## Acetylhistidine

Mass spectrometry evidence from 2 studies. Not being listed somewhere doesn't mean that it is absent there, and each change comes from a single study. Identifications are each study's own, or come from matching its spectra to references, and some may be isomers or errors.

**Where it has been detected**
amygdala (Mus musculus) — 1 study
hippocampus (Mus musculus) — 1 study
cerebrospinal fluid (Rattus norvegicus) — 1 study